Bos taurus Prostaglandin F2 receptor inhibitor (PTGFRN)

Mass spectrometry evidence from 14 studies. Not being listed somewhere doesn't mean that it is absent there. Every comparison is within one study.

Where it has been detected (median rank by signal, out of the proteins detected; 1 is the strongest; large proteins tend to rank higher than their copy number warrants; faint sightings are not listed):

4-6 cell embryo [#58 of 1600 (1 study)]
embryo [#66 of 1700 (1 study)]
8-12 cell embryo [#70 of 1600 (1 study)]
oocytes [#160 of 700 (2 studies, 99 to 230)]
blastocyst [#310 of 2200 (2 studies, 89 to 540)]
cumulus cells [#430 of 2100 (1 study)]
corpus luteum [#470 of 1700 (1 study)]
rumen epithelium [#990 of 3000 (1 study)]
arcuate nucleus [#1300 of 4300 (1 study)]
testis [#1600 of 4400 (1 study)]
myoblasts [#2600 of 4800 (1 study)]
granulosa cells [#2500 of 4100 (1 study)]
kidney [#3600 of 5200 (1 study)]

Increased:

corpus luteum of German Fleckvieh dairy cows; pregnancy month >7 vs month 1-2: 2.1× (n=8)
primary bovine myoblast lines derived from skeletal muscle and expanded in culture; conventional differentiation medium vs undifferentiated myoblasts in myoblast medium: 1.5× (n=2)

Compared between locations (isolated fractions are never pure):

Bos taurus decellularized extracellular matrix; ovarian cortex vs ovarian medulla: 1.8× higher (n=10)